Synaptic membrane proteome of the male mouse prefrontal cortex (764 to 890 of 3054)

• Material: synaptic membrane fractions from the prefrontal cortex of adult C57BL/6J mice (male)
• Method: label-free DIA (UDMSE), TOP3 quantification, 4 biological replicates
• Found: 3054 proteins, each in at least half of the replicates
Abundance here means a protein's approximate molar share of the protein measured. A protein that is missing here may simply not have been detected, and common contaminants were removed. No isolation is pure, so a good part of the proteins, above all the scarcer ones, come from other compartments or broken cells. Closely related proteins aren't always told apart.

{"Gene": "Arhgap32", "Protein id": "Q811P8", "Description": "Rho GTPase-activating protein 32", "Amount (ppm)": 360, "Detected in": "4/4", "Annotated in": "postsynaptic density and cell projection"}
{"Gene": "Slc6a11", "Protein id": "P31650", "Description": "Sodium- and chloride-dependent GABA transporter 3", "Amount (ppm)": 360, "Detected in": "4/4", "Annotated in": "cell membrane"}
{"Gene": "Ranbp2", "Protein id": "Q9ERU9", "Description": "E3 SUMO-protein ligase RanBP2", "Amount (ppm)": 360, "Detected in": "4/4", "Annotated in": "nucleus and nuclear pore complex"}
{"Gene": "Tf", "Protein id": "Q921I1", "Description": "Serotransferrin", "Amount (ppm)": 360, "Detected in": "4/4", "Annotated in": "secreted"}
{"Gene": "Cds2", "Protein id": "Q99L43", "Description": "Phosphatidate cytidylyltransferase 2", "Amount (ppm)": 360, "Detected in": "4/4", "Annotated in": "endoplasmic reticulum"}
{"Gene": "Mtpn", "Protein id": "P62774", "Description": "Myotrophin", "Amount (ppm)": 360, "Detected in": "4/4", "Annotated in": "cytoplasm and nucleus"}
{"Gene": "Yars1", "Protein id": "Q91WQ3", "Description": "Tyrosine--tRNA ligase, cytoplasmic", "Amount (ppm)": 360, "Detected in": "4/4", "Annotated in": "cytoplasm and nucleus"}
{"Gene": "Gabrb3", "Protein id": "P63080", "Description": "Gamma-aminobutyric acid receptor subunit beta-3", "Amount (ppm)": 360, "Detected in": "4/4", "Annotated in": "postsynaptic cell membrane and cell membrane"}
{"Gene": "Slc25a25", "Protein id": "A2ASZ8", "Description": "Mitochondrial adenyl nucleotide antiporter SLC25A25", "Amount (ppm)": 360, "Detected in": "4/4", "Annotated in": "mitochondrion"}
{"Gene": "Tmem163", "Protein id": "Q8C996", "Description": "Transmembrane protein 163", "Amount (ppm)": 360, "Detected in": "4/4", "Annotated in": "cytoplasmic vesicle and secretory vesicle"}
{"Gene": "Ryr2", "Protein id": "E9Q401", "Description": "Ryanodine receptor 2", "Amount (ppm)": 360, "Detected in": "4/4", "Annotated in": "sarcoplasmic reticulum membrane"}
{"Gene": "Prxl2a", "Protein id": "Q9CYH2", "Description": "Peroxiredoxin-like 2A", "Amount (ppm)": 360, "Detected in": "4/4", "Annotated in": "cytoplasm and secreted"}
{"Gene": "Aldh18a1", "Protein id": "Q9Z110", "Description": "Delta-1-pyrroline-5-carboxylate synthase", "Amount (ppm)": 360, "Detected in": "4/4", "Annotated in": "mitochondrion"}
{"Gene": "Rab4a", "Protein id": "P56371", "Description": "Ras-related protein Rab-4A", "Amount (ppm)": 360, "Detected in": "4/4", "Annotated in": "membrane and cytoplasm"}
{"Gene": "Cyp46a1", "Protein id": "Q9WVK8", "Description": "Cholesterol 24-hydroxylase", "Amount (ppm)": 360, "Detected in": "4/4", "Annotated in": "endoplasmic reticulum and microsome membrane"}
{"Gene": "Anxa6", "Protein id": "P14824", "Description": "Annexin A6", "Amount (ppm)": 360, "Detected in": "4/4", "Annotated in": "cytoplasm and melanosome"}
{"Gene": "Prkcb", "Protein id": "P68404", "Description": "Protein kinase C beta type", "Amount (ppm)": 360, "Detected in": "4/4", "Annotated in": "cytoplasm and nucleus"}
{"Gene": "Rpl36a", "Protein id": "P83882", "Description": "Large ribosomal subunit protein eL42", "Amount (ppm)": 350, "Detected in": "4/4", "Annotated in": "cytoplasm"}
{"Gene": "Mtcl3", "Protein id": "Q6NZL0", "Description": "Microtubule cross-linking factor 3", "Amount (ppm)": 350, "Detected in": "4/4", "Annotated in": "membrane"}
{"Gene": "Gphn", "Protein id": "Q8BUV3", "Description": "Gephyrin", "Amount (ppm)": 350, "Detected in": "4/4", "Annotated in": "postsynaptic cell membrane and cell membrane"}
{"Gene": "Unc13a", "Protein id": "Q4KUS2", "Description": "Protein unc-13 homolog A", "Amount (ppm)": 350, "Detected in": "4/4", "Annotated in": "cytoplasm and cell membrane"}
{"Gene": "Rpl31", "Protein id": "P62900", "Description": "Large ribosomal subunit protein eL31", "Amount (ppm)": 350, "Detected in": "4/4", "Annotated in": "cytoplasm"}
{"Gene": "Coq9", "Protein id": "Q8K1Z0", "Description": "Ubiquinone biosynthesis protein COQ9, mitochondrial", "Amount (ppm)": 350, "Detected in": "4/4", "Annotated in": "mitochondrion"}
{"Gene": "Cep290", "Protein id": "Q6A078", "Description": "Centrosomal protein of 290 kDa", "Amount (ppm)": 350, "Detected in": "4/4", "Annotated in": "cytoplasm and cytoskeleton"}
{"Gene": "Ndufab1", "Protein id": "Q9CR21", "Description": "Acyl carrier protein, mitochondrial", "Amount (ppm)": 350, "Detected in": "4/4", "Annotated in": "mitochondrion"}
{"Gene": "Nap1l1", "Protein id": "P28656", "Description": "Nucleosome assembly protein 1-like 1", "Amount (ppm)": 350, "Detected in": "4/4", "Annotated in": "nucleus and cytoplasm"}
{"Gene": "Ncan", "Protein id": "P55066", "Description": "Neurocan core protein", "Amount (ppm)": 350, "Detected in": "4/4", "Annotated in": "secreted"}
{"Gene": "Rcn2", "Protein id": "Q8BP92", "Description": "Reticulocalbin-2", "Amount (ppm)": 350, "Detected in": "4/4", "Annotated in": "endoplasmic reticulum"}
{"Gene": "Prkacb", "Protein id": "P68181", "Description": "cAMP-dependent protein kinase catalytic subunit beta", "Amount (ppm)": 350, "Detected in": "4/4", "Annotated in": "cytoplasm and cell membrane"}
{"Gene": "Rpl11", "Protein id": "Q9CXW4", "Description": "Large ribosomal subunit protein uL5", "Amount (ppm)": 350, "Detected in": "4/4", "Annotated in": "nucleus and nucleolus"}
{"Gene": "Faah", "Protein id": "O08914", "Description": "Fatty-acid amide hydrolase 1", "Amount (ppm)": 350, "Detected in": "4/4", "Annotated in": "endoplasmic reticulum and Golgi"}
{"Gene": "Glg1", "Protein id": "Q61543", "Description": "Golgi apparatus protein 1", "Amount (ppm)": 350, "Detected in": "4/4", "Annotated in": "cell membrane and Golgi"}
{"Gene": "Clasp2", "Protein id": "Q8BRT1", "Description": "CLIP-associating protein 2", "Amount (ppm)": 350, "Detected in": "4/4", "Annotated in": "cytoplasm and cytoskeleton"}
{"Gene": "Ssr1", "Protein id": "Q9CY50", "Description": "Translocon-associated protein subunit alpha", "Amount (ppm)": 350, "Detected in": "4/4", "Annotated in": "endoplasmic reticulum"}
{"Gene": "Naxd", "Protein id": "Q9CZ42", "Description": "ATP-dependent (S)-NAD(P)H-hydrate dehydratase", "Amount (ppm)": 350, "Detected in": "4/4", "Annotated in": "mitochondrion"}
{"Gene": "Rmdn3", "Protein id": "Q3UJU9", "Description": "Regulator of microtubule dynamics protein 3", "Amount (ppm)": 350, "Detected in": "4/4", "Annotated in": "mitochondrion and cytoplasm"}
{"Gene": "Them4", "Protein id": "Q3UUI3", "Description": "Acyl-coenzyme A thioesterase THEM4", "Amount (ppm)": 340, "Detected in": "4/4", "Annotated in": "cell membrane and cell projection"}
{"Gene": "Micu3", "Protein id": "Q9CTY5", "Description": "Calcium uptake protein 3, mitochondrial", "Amount (ppm)": 340, "Detected in": "4/4", "Annotated in": "mitochondrion"}
{"Gene": "Mccc2", "Protein id": "Q3ULD5", "Description": "Methylcrotonoyl-CoA carboxylase beta chain, mitochondrial", "Amount (ppm)": 340, "Detected in": "4/4", "Annotated in": "mitochondrion"}
{"Gene": "Rpl17", "Protein id": "Q9CPR4", "Description": "Large ribosomal subunit protein uL22", "Amount (ppm)": 340, "Detected in": "4/4", "Annotated in": "cytoplasm"}
{"Gene": "Hacd3", "Protein id": "Q8K2C9", "Description": "Very-long-chain (3R)-3-hydroxyacyl-CoA dehydratase 3", "Amount (ppm)": 340, "Detected in": "4/4", "Annotated in": "endoplasmic reticulum"}
{"Gene": "Efr3b", "Protein id": "Q6ZQ18", "Description": "Protein EFR3 homolog B", "Amount (ppm)": 340, "Detected in": "4/4", "Annotated in": "cell membrane and cytoplasm"}
{"Gene": "Stx7", "Protein id": "O70439", "Description": "Syntaxin-7", "Amount (ppm)": 340, "Detected in": "4/4", "Annotated in": "early endosome membrane"}
{"Gene": "Myl12b", "Protein id": "Q3THE2", "Description": "Myosin regulatory light chain 12B", "Amount (ppm)": 340, "Detected in": "4/4", "Annotated in": ""}
{"Gene": "Ppp1ca", "Protein id": "P62137", "Description": "Serine/threonine-protein phosphatase PP1-alpha catalytic subunit", "Amount (ppm)": 340, "Detected in": "4/4", "Annotated in": "cytoplasm and nucleus"}
{"Gene": "Dnah1", "Protein id": "E9Q8T7", "Description": "Dynein axonemal heavy chain 1", "Amount (ppm)": 340, "Detected in": "4/4", "Annotated in": "cytoplasm and cytoskeleton"}
{"Gene": "Cyb5r3", "Protein id": "Q9DCN2", "Description": "NADH-cytochrome b5 reductase 3", "Amount (ppm)": 340, "Detected in": "4/4", "Annotated in": "endoplasmic reticulum and mitochondrion"}
{"Gene": "Hsd17b10", "Protein id": "O08756", "Description": "3-hydroxyacyl-CoA dehydrogenase type-2", "Amount (ppm)": 340, "Detected in": "4/4", "Annotated in": "mitochondrion"}
{"Gene": "Cacng3", "Protein id": "Q9JJV5", "Description": "Voltage-dependent calcium channel gamma-3 subunit", "Amount (ppm)": 340, "Detected in": "4/4", "Annotated in": "membrane"}
{"Gene": "Fscn1", "Protein id": "Q61553", "Description": "Fascin", "Amount (ppm)": 340, "Detected in": "4/4", "Annotated in": "cytoplasm and cytosol"}
{"Gene": "Dagla", "Protein id": "Q6WQJ1", "Description": "Diacylglycerol lipase-alpha", "Amount (ppm)": 340, "Detected in": "4/4", "Annotated in": "cell membrane and cell projection"}
{"Gene": "Rps27a", "Protein id": "P62983", "Description": "Ubiquitin-ribosomal protein eS31 fusion protein", "Amount (ppm)": 340, "Detected in": "4/4", "Annotated in": "cytoplasm and nucleus"}
{"Gene": "Nptxr", "Protein id": "Q99J85", "Description": "Neuronal pentraxin receptor", "Amount (ppm)": 340, "Detected in": "4/4", "Annotated in": "membrane"}
{"Gene": "Bcan", "Protein id": "Q61361", "Description": "Brevican core protein", "Amount (ppm)": 340, "Detected in": "4/4", "Annotated in": "secreted and extracellular space"}
{"Gene": "Cct8", "Protein id": "P42932", "Description": "T-complex protein 1 subunit theta", "Amount (ppm)": 340, "Detected in": "4/4", "Annotated in": "cytoplasm and cytoskeleton"}
{"Gene": "Flot2", "Protein id": "Q60634", "Description": "Flotillin-2", "Amount (ppm)": 340, "Detected in": "4/4", "Annotated in": "cell membrane and membrane"}
{"Gene": "Cast", "Protein id": "P51125", "Description": "Calpastatin", "Amount (ppm)": 340, "Detected in": "3/4", "Annotated in": ""}
{"Gene": "Ndufa3", "Protein id": "Q9CQ91", "Description": "NADH dehydrogenase [ubiquinone] 1 alpha subcomplex subunit 3", "Amount (ppm)": 330, "Detected in": "4/4", "Annotated in": "mitochondrion"}
{"Gene": "Tmed10", "Protein id": "Q9D1D4", "Description": "Transmembrane emp24 domain-containing protein 10", "Amount (ppm)": 330, "Detected in": "4/4", "Annotated in": "endoplasmic reticulum and Golgi"}
{"Gene": "Ctsb", "Protein id": "P10605", "Description": "Cathepsin B", "Amount (ppm)": 330, "Detected in": "4/4", "Annotated in": "lysosome and melanosome"}
{"Gene": "Dnah5", "Protein id": "Q8VHE6", "Description": "Dynein axonemal heavy chain 5", "Amount (ppm)": 330, "Detected in": "4/4", "Annotated in": "cytoplasm and cytoskeleton"}
{"Gene": "Ptprd", "Protein id": "Q64487", "Description": "Receptor-type tyrosine-protein phosphatase delta", "Amount (ppm)": 330, "Detected in": "4/4", "Annotated in": "membrane"}
{"Gene": "Fahd2a", "Protein id": "Q3TC72", "Description": "Oxaloacetate tautomerase Fahd2a, mitochondrial", "Amount (ppm)": 330, "Detected in": "4/4", "Annotated in": "mitochondrion"}
{"Gene": "Kctd12", "Protein id": "Q6WVG3", "Description": "BTB/POZ domain-containing protein KCTD12", "Amount (ppm)": 330, "Detected in": "4/4", "Annotated in": "presynaptic cell membrane and postsynaptic cell membrane"}
{"Gene": "Cyb5r1", "Protein id": "Q9DB73", "Description": "NADH-cytochrome b5 reductase 1", "Amount (ppm)": 330, "Detected in": "4/4", "Annotated in": "membrane"}
{"Gene": "Rps11", "Protein id": "P62281", "Description": "Small ribosomal subunit protein uS17", "Amount (ppm)": 330, "Detected in": "4/4", "Annotated in": "cytoplasm and nucleus"}
{"Gene": "Hnrnpm", "Protein id": "Q9D0E1", "Description": "Heterogeneous nuclear ribonucleoprotein M", "Amount (ppm)": 330, "Detected in": "4/4", "Annotated in": "nucleus"}
{"Gene": "Abtb3", "Protein id": "Q6GQW0", "Description": "Ankyrin repeat- and BTB/POZ domain-containing protein 3", "Amount (ppm)": 330, "Detected in": "4/4", "Annotated in": "membrane"}
{"Gene": "Hsdl1", "Protein id": "Q8BTX9", "Description": "Inactive hydroxysteroid dehydrogenase-like protein 1", "Amount (ppm)": 330, "Detected in": "4/4", "Annotated in": "mitochondrion"}
{"Gene": "Slc2a1", "Protein id": "P17809", "Description": "Solute carrier family 2, facilitated glucose transporter member 1", "Amount (ppm)": 330, "Detected in": "4/4", "Annotated in": "cell membrane and photoreceptor inner segment"}
{"Gene": "Tpm3", "Protein id": "P21107", "Description": "Tropomyosin alpha-3 chain", "Amount (ppm)": 330, "Detected in": "4/4", "Annotated in": "cytoplasm and cytoskeleton"}
{"Gene": "Ehd2", "Protein id": "Q8BH64", "Description": "EH domain-containing protein 2", "Amount (ppm)": 330, "Detected in": "4/4", "Annotated in": "cell membrane and membrane"}
{"Gene": "Hnrnph2", "Protein id": "P70333", "Description": "Heterogeneous nuclear ribonucleoprotein H2", "Amount (ppm)": 330, "Detected in": "4/4", "Annotated in": "nucleus and nucleoplasm"}
{"Gene": "Snd1", "Protein id": "Q78PY7", "Description": "Staphylococcal nuclease domain-containing protein 1", "Amount (ppm)": 330, "Detected in": "4/4", "Annotated in": "cytoplasm and nucleus"}
{"Gene": "Rab6a", "Protein id": "P35279", "Description": "Ras-related protein Rab-6A", "Amount (ppm)": 330, "Detected in": "4/4", "Annotated in": "Golgi and cytoplasmic vesicle"}
{"Gene": "Grip1", "Protein id": "Q925T6", "Description": "Glutamate receptor-interacting protein 1", "Amount (ppm)": 330, "Detected in": "4/4", "Annotated in": "membrane and cytoplasmic vesicle"}
{"Gene": "Ganab", "Protein id": "Q8BHN3", "Description": "Neutral alpha-glucosidase AB", "Amount (ppm)": 330, "Detected in": "4/4", "Annotated in": "endoplasmic reticulum and Golgi"}
{"Gene": "Rpl4", "Protein id": "Q9D8E6", "Description": "Large ribosomal subunit protein uL4", "Amount (ppm)": 330, "Detected in": "4/4", "Annotated in": "cytoplasm"}
{"Gene": "H1-3", "Protein id": "P43277", "Description": "Histone H1.3", "Amount (ppm)": 330, "Detected in": "4/4", "Annotated in": "nucleus and chromosome"}
{"Gene": "Nptx1", "Protein id": "Q62443", "Description": "Neuronal pentraxin-1", "Amount (ppm)": 330, "Detected in": "4/4", "Annotated in": "secreted and cytoplasmic vesicle"}
{"Gene": "Hpcal4", "Protein id": "Q8BGZ1", "Description": "Hippocalcin-like protein 4", "Amount (ppm)": 330, "Detected in": "4/4", "Annotated in": ""}
{"Gene": "Clpp", "Protein id": "O88696", "Description": "ATP-dependent Clp protease proteolytic subunit, mitochondrial", "Amount (ppm)": 330, "Detected in": "4/4", "Annotated in": "mitochondrion"}
{"Gene": "Psd3", "Protein id": "Q2PFD7", "Description": "PH and SEC7 domain-containing protein 3", "Amount (ppm)": 320, "Detected in": "4/4", "Annotated in": "cell membrane and cell projection"}
{"Gene": "Nfs1", "Protein id": "Q9Z1J3", "Description": "Cysteine desulfurase", "Amount (ppm)": 320, "Detected in": "4/4", "Annotated in": "mitochondrion"}
{"Gene": "Psd", "Protein id": "Q5DTT2", "Description": "PH and SEC7 domain-containing protein 1", "Amount (ppm)": 320, "Detected in": "4/4", "Annotated in": "cell membrane and cell projection"}
{"Gene": "Sacm1l", "Protein id": "Q9EP69", "Description": "Phosphatidylinositol-3-phosphatase SAC1", "Amount (ppm)": 320, "Detected in": "4/4", "Annotated in": "endoplasmic reticulum and Golgi"}
{"Gene": "Slc17a6", "Protein id": "Q8BLE7", "Description": "Vesicular glutamate transporter 2", "Amount (ppm)": 320, "Detected in": "4/4", "Annotated in": "cytoplasmic vesicle and secretory vesicle"}
{"Gene": "Rpl28", "Protein id": "P41105", "Description": "Large ribosomal subunit protein eL28", "Amount (ppm)": 320, "Detected in": "4/4", "Annotated in": "cytoplasm"}
{"Gene": "Gatm", "Protein id": "Q9D964", "Description": "Glycine amidinotransferase, mitochondrial", "Amount (ppm)": 320, "Detected in": "4/4", "Annotated in": "mitochondrion"}
{"Gene": "Gabbr1", "Protein id": "Q9WV18", "Description": "Gamma-aminobutyric acid type B receptor subunit 1", "Amount (ppm)": 320, "Detected in": "4/4", "Annotated in": "cell membrane and postsynaptic cell membrane"}
{"Gene": "Tmem35a", "Protein id": "Q9D328", "Description": "Novel acetylcholine receptor chaperone", "Amount (ppm)": 320, "Detected in": "4/4", "Annotated in": "peroxisome and cytoplasmic vesicle"}
{"Gene": "Cltb", "Protein id": "Q6IRU5", "Description": "Clathrin light chain B", "Amount (ppm)": 320, "Detected in": "4/4", "Annotated in": "cytoplasmic vesicle membrane and membrane"}
{"Gene": "Gdi2", "Protein id": "Q61598", "Description": "Rab GDP dissociation inhibitor beta", "Amount (ppm)": 320, "Detected in": "4/4", "Annotated in": "cytoplasm and membrane"}
{"Gene": "Rps3", "Protein id": "P62908", "Description": "Small ribosomal subunit protein uS3", "Amount (ppm)": 320, "Detected in": "4/4", "Annotated in": "cytoplasm and nucleus"}
{"Gene": "Rpl14", "Protein id": "Q9CR57", "Description": "Large ribosomal subunit protein eL14", "Amount (ppm)": 320, "Detected in": "4/4", "Annotated in": "cytoplasm"}
{"Gene": "Cpe", "Protein id": "Q00493", "Description": "Carboxypeptidase E", "Amount (ppm)": 320, "Detected in": "4/4", "Annotated in": "cytoplasmic vesicle and secretory vesicle"}
{"Gene": "Nlgn2", "Protein id": "Q69ZK9", "Description": "Neuroligin-2", "Amount (ppm)": 320, "Detected in": "4/4", "Annotated in": "cell membrane and postsynaptic cell membrane"}
{"Gene": "Rab8b", "Protein id": "P61028", "Description": "Ras-related protein Rab-8B", "Amount (ppm)": 320, "Detected in": "4/4", "Annotated in": "cell membrane and cytoplasmic vesicle"}
{"Gene": "Timm10", "Protein id": "P62073", "Description": "Mitochondrial import inner membrane translocase subunit Tim10", "Amount (ppm)": 320, "Detected in": "4/4", "Annotated in": "mitochondrion"}
{"Gene": "Park7", "Protein id": "Q99LX0", "Description": "Parkinson disease protein 7 homolog", "Amount (ppm)": 320, "Detected in": "4/4", "Annotated in": "cell membrane and cytoplasm"}
{"Gene": "Prodh", "Protein id": "Q9WU79", "Description": "Proline dehydrogenase 1, mitochondrial", "Amount (ppm)": 320, "Detected in": "4/4", "Annotated in": "mitochondrion"}
{"Gene": "Dmtn", "Protein id": "Q9WV69", "Description": "Dematin", "Amount (ppm)": 310, "Detected in": "4/4", "Annotated in": "cytoplasm and cytosol"}
{"Gene": "Abr", "Protein id": "Q5SSL4", "Description": "Active breakpoint cluster region-related protein", "Amount (ppm)": 310, "Detected in": "4/4", "Annotated in": "cell projection and dendritic spine"}
{"Gene": "Ncald", "Protein id": "Q91X97", "Description": "Neurocalcin-delta", "Amount (ppm)": 310, "Detected in": "4/4", "Annotated in": ""}
{"Gene": "Hnrnpa1", "Protein id": "P49312", "Description": "Heterogeneous nuclear ribonucleoprotein A1", "Amount (ppm)": 310, "Detected in": "4/4", "Annotated in": "nucleus and cytoplasm"}
{"Gene": "Tanc2", "Protein id": "A2A690", "Description": "Protein TANC2", "Amount (ppm)": 310, "Detected in": "4/4", "Annotated in": "cell projection and dendritic spine"}
{"Gene": "Myh1", "Protein id": "Q5SX40", "Description": "Myosin-1", "Amount (ppm)": 310, "Detected in": "4/4", "Annotated in": "cytoplasm and myofibril"}
{"Gene": "Cacng2", "Protein id": "O88602", "Description": "Voltage-dependent calcium channel gamma-2 subunit", "Amount (ppm)": 310, "Detected in": "4/4", "Annotated in": "membrane and synapse"}
{"Gene": "Itpr2", "Protein id": "Q9Z329", "Description": "Inositol 1,4,5-trisphosphate-gated calcium channel ITPR2", "Amount (ppm)": 310, "Detected in": "4/4", "Annotated in": "endoplasmic reticulum and cytoplasmic vesicle"}
{"Gene": "Vim", "Protein id": "P20152", "Description": "Vimentin", "Amount (ppm)": 310, "Detected in": "4/4", "Annotated in": "cytoplasm and cytoskeleton"}
{"Gene": "Plgrkt", "Protein id": "Q9D3P8", "Description": "Plasminogen receptor (KT)", "Amount (ppm)": 310, "Detected in": "4/4", "Annotated in": "cell membrane"}
{"Gene": "Adgrl3", "Protein id": "Q80TS3", "Description": "Adhesion G protein-coupled receptor L3", "Amount (ppm)": 310, "Detected in": "4/4", "Annotated in": "cell membrane and postsynaptic cell membrane"}
{"Gene": "Pcbp1", "Protein id": "P60335", "Description": "Poly(rC)-binding protein 1", "Amount (ppm)": 310, "Detected in": "4/4", "Annotated in": "nucleus and cytoplasm"}
{"Gene": "Smarca1", "Protein id": "Q6PGB8", "Description": "SWI/SNF-related matrix-associated actin-dependent regulator of chromatin subfamily A member 1", "Amount (ppm)": 310, "Detected in": "4/4", "Annotated in": "nucleus"}
{"Gene": "Phyhip", "Protein id": "Q8K0S0", "Description": "Phytanoyl-CoA hydroxylase-interacting protein", "Amount (ppm)": 310, "Detected in": "4/4", "Annotated in": ""}
{"Gene": "Tmod1", "Protein id": "P49813", "Description": "Tropomodulin-1", "Amount (ppm)": 310, "Detected in": "4/4", "Annotated in": "cytoplasm and cytoskeleton"}
{"Gene": "Ppl", "Protein id": "Q9R269", "Description": "Periplakin", "Amount (ppm)": 310, "Detected in": "4/4", "Annotated in": "cell junction and desmosome"}
{"Gene": "Wfs1", "Protein id": "P56695", "Description": "Wolframin", "Amount (ppm)": 310, "Detected in": "4/4", "Annotated in": "endoplasmic reticulum and cytoplasmic vesicle"}
{"Gene": "Gpd1l", "Protein id": "Q3ULJ0", "Description": "Glycerol-3-phosphate dehydrogenase 1-like protein", "Amount (ppm)": 310, "Detected in": "4/4", "Annotated in": "cytoplasm"}
{"Gene": "Clybl", "Protein id": "Q8R4N0", "Description": "Citramalyl-CoA lyase, mitochondrial", "Amount (ppm)": 310, "Detected in": "4/4", "Annotated in": "mitochondrion"}
{"Gene": "Ildr2", "Protein id": "B5TVM2", "Description": "Immunoglobulin-like domain-containing receptor 2", "Amount (ppm)": 310, "Detected in": "4/4", "Annotated in": "endoplasmic reticulum and cell junction"}
{"Gene": "Eef1g", "Protein id": "Q9D8N0", "Description": "Elongation factor 1-gamma", "Amount (ppm)": 300, "Detected in": "4/4", "Annotated in": ""}
{"Gene": "Cct4", "Protein id": "P80315", "Description": "T-complex protein 1 subunit delta", "Amount (ppm)": 300, "Detected in": "4/4", "Annotated in": "cytoplasm and melanosome"}
{"Gene": "Rapgef2", "Protein id": "Q8CHG7", "Description": "Rap guanine nucleotide exchange factor 2", "Amount (ppm)": 300, "Detected in": "4/4", "Annotated in": "cytoplasm and perinuclear region"}
{"Gene": "Acly", "Protein id": "Q91V92", "Description": "ATP-citrate synthase", "Amount (ppm)": 300, "Detected in": "4/4", "Annotated in": "cytoplasm and cytosol"}
{"Gene": "Arhgef2", "Protein id": "Q60875", "Description": "Rho guanine nucleotide exchange factor 2", "Amount (ppm)": 300, "Detected in": "4/4", "Annotated in": "cytoplasm and cytoskeleton"}
{"Gene": "Rps26", "Protein id": "P62855", "Description": "Small ribosomal subunit protein eS26", "Amount (ppm)": 300, "Detected in": "4/4", "Annotated in": "cytoplasm and cytosol"}